nirS – Cytochrome cd1 nitrite reductase (NirS) in Cupriavidus necator

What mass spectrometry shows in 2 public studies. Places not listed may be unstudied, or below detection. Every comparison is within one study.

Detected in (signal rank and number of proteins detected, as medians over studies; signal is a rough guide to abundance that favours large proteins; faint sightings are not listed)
• cultured cells | rank 1200 of 3100 (2 studies, 350 to 2000)

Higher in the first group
• Cupriavidus necator H16 cells from substrate-limited chemostats | dilution rate 0.25 per h vs 0.05 per h, both fructose-limited | 4.2-fold (n=4)

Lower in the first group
• Cupriavidus necator H16 strain 2071 autotrophic cultures | 5% CO2 vs 0.05% CO2 | 3.1-fold (n=3)